Title: 7,8-Dihydrobiopterin

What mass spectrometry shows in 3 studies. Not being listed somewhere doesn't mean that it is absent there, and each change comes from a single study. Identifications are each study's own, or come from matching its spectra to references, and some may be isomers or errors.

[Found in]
blood serum (Homo sapiens); 1 study
cecal contents (Mus musculus); 1 study
cecal contents (Mus musculus with Eggerthella lenta); 1 study
large intestine contents (Mus musculus); 1 study
large intestine contents (Mus musculus with Eggerthella lenta); 1 study
small intestine contents (Mus musculus); 1 study
small intestine contents (Mus musculus with Eggerthella lenta); 1 study
blood serum (Mus musculus); 1 study
small cell lung cancer cells (Mus musculus); 1 study

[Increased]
E. lenta AB12n2 colonization vs germ-free — serum of gnotobiotic male C57BL/6J mice — 1.5× (n=4)